Title: Cavia porcellus Slc38a1 (sodium-coupled neutral amino acid transporter 1)

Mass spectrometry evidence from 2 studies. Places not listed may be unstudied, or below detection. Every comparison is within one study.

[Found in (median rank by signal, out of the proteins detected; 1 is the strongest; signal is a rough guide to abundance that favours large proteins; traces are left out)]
• retina  #3500 of 6600 (1 study)

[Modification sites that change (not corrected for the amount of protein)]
• S52 phosphorylation (XP_013014746.1): aortic constriction plus isoproterenol heart failure vs sham control [left ventricle free wall of guinea pig hearts]: 5.1× higher (n=4)
• S52 phosphorylation (XP_013014746.1): SB p38 inhibitor treatment vs no inhibitor, both in aortic constriction plus isoproterenol heart failure [left ventricle free wall of guinea pig hearts]: 1.9× lower (n=4)